## Prenylcysteine

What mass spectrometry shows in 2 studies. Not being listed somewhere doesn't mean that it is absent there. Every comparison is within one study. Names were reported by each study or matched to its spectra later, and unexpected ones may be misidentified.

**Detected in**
liver (Homo sapiens) [1 study]
CD8+ T cells (Mus musculus) [1 study]

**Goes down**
activated splenic naive CD8+ T cells from male C57BL/6J mice, cultured with anti-CD3, anti-CD28 and IL-2 for 24 h | G6pd knockout vs G6pd control | 8x (n=3)
activated splenic CD8+ T cells from mice, cultured 24 h with anti-CD3, anti-CD28 and IL-2 | Pgd knockout vs Pgd flox/flox control | 2.1x (n=3)